C33H5.8 – RNA polymerase II-associated protein 3 in Caenorhabditis elegans [Q18405]

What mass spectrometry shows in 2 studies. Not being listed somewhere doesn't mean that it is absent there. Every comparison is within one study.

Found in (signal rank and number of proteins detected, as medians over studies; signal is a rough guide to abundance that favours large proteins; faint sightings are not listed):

young adult [no. 2900 of 5400 (1 study)]

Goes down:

whole L1 larvae of Caenorhabditis elegans (wild type N2) | UV-B (60 mJ/cm2, 6 h) vs mock treatment | 1.5× (n=5)
whole L1 larvae of Caenorhabditis elegans lin-52(n771) mutants | UV-B (60 mJ/cm2, 6 h) vs mock treatment | 1.8× (n=5)